# iscA (Iron-binding protein IscA), Pseudomonas putida

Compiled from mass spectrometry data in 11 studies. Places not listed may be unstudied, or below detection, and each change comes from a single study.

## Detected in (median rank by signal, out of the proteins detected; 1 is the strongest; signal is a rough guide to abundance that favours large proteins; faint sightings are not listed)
- cultured cells [rank 1200 of 2100 (11 studies, middle half 910 to 1200)]

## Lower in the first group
- Pseudomonas putida KT2440 engineered strain 2595; 48 h vs 8 h in tubes: 1.7× (n=3)
- Pseudomonas putida KT2440 CRISPRi strains engineered for isoprenol production; CRISPRi PP_0368+PP_0751+PP_0812+PP_0815 vs control strain: 1.9× (n=3)
- Pseudomonas putida KT2440 CRISPRi strains engineered for isoprenol production; CRISPRi PP_0368+PP_0812+PP_0813+PP_0815 vs control strain: 1.7× (n=3)
- Pseudomonas putida KT2440 CRISPRi strains engineered for isoprenol production; CRISPRi PP_0751+PP_0815+PP_4189 vs control strain: 1.8× (n=3)
- Pseudomonas putida KT2440 CRISPRi strains engineered for isoprenol production; CRISPRi PP_0812+PP_0813 vs control strain: 2.2× (n=3); this study has 5 more such comparisons